# 1433B (14-3-3 protein theta), Salmo salar

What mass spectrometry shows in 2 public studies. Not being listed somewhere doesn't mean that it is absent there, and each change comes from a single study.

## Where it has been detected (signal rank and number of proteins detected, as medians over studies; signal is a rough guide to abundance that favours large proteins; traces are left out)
- telencephalon	#97 of 9700 (1 study)
- cerebellum	#99 of 9300 (1 study)
- pituitary gland	#150 of 9400 (1 study)
- optic tectum	#160 of 9400 (1 study)
- medulla oblongata	#200 of 9100 (1 study)
- skin mucus	#84 of 860 (1 study)